ZMO0389 – Constituent protein in Zymomonas mobilis

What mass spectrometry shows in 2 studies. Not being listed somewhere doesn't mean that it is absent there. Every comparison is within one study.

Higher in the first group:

sucrose-adapted growth vs glucose growth [cell pellets of Zymomonas mobilis ZM4 expressing Caulobacter crescentus glycosyl hydrolase GH3]: 11x (n=3)
sucrose-adapted growth vs glucose growth [extracellular fraction (culture supernatant) of Zymomonas mobilis ZM4 expressing Caulobacter crescentus glycosyl hydrolase GH3]: 15x (n=3)
ammonium-limited shift to N2 fixation (1 h) vs ammonium-replete control at 1 h [anaerobic minimal-medium cultures of Zymomonas mobilis ZM4 grown on glucose]: 1.7x (n=2)

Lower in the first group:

cellobiose-adapted growth vs glucose growth [extracellular fraction (culture supernatant) of Zymomonas mobilis ZM4 expressing Caulobacter crescentus glycosyl hydrolase GH3]: 2.1x (n=3)
6 h vs first sample during ammonium-limited shift to N2 fixation [anaerobic minimal-medium cultures of Zymomonas mobilis ZM4 grown on glucose]: 1.6x (n=3)